**snx2 – Sorting nexin-2 in Danio rerio**

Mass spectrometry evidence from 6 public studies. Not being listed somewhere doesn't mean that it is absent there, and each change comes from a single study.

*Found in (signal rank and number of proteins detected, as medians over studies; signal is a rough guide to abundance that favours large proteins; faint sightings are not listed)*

• larval trunk: #930 of 5700 (1 study)
• PAC2 cells: #1600 of 6400 (1 study)
• gastrointestinal tract: #890 of 1700 (1 study)
• sperm: #1800 of 4700 (1 study)
• ventricle: #2000 of 5000 (1 study)
• atrium: #2200 of 5300 (1 study)
• larva: #3000 of 6000 (1 study)